**Pseudomonas phage phiKZ PHIKZ189 (Q8SCX3)**

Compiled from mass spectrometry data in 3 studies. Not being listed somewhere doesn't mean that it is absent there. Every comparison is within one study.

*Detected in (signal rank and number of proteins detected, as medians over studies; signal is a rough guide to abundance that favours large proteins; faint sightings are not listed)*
cultured cells (Pseudomonas aeruginosa with Pseudomonas phage phiKZ)	no. 610 of 3000 (2 studies, 79 to 1100)

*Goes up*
phiKZ infection (5 min) vs uninfected, without Juk, in Pseudomonas aeruginosa cells grown in culture: 7.8× (n=3)

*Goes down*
Juk-expressing vs Juk-lacking cells, both infected with phiKZ for 5 min, in Pseudomonas aeruginosa cells grown in culture: 3.3× (n=3)

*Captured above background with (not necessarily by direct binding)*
virion-packaged gp93-FLAG pull-down vs mNeonGreen-FLAG pull-down, in anti-FLAG pull-downs from Pseudomonas aeruginosa PAO1 cells infected with phage phiKZ for 15 min: quantified only in gp93 virion (n=3)
virion-packaged gp95-FLAG pull-down vs mNeonGreen-FLAG pull-down, in anti-FLAG pull-downs from Pseudomonas aeruginosa PAO1 cells infected with phage phiKZ for 15 min: quantified only in gp95 virion (n=3)